== Exportin 1 (XPO1) in Macaca fascicularis [G7PMA3] ==

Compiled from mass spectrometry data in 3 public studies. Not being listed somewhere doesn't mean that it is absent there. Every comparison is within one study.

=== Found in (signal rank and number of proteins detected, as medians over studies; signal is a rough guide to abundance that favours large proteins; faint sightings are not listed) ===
* spinal cord | #820 of 5200 (1 study)
* cerebral cortex | #840 of 5300 (1 study)
* sperm | #730 of 1500 (1 study)

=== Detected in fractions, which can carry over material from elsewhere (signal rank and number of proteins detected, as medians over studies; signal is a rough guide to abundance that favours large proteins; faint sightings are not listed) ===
* cerebral cortex, synaptosomes | #2100 of 7900 (1 study)